# PBANKA_1437200, Uncharacterized protein, Plasmodium berghei

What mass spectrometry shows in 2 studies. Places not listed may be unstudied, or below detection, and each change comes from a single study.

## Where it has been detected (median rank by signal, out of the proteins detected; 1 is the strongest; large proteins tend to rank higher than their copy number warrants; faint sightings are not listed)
zygotes | rank 570 of 1200 (1 study)
schizonts | rank 1200 of 1800 (1 study)

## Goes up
gexp15 knockout vs parental wild type [saponin-treated schizonts purified from infected mice, Plasmodium berghei ANKA]: 2.2x (n=4)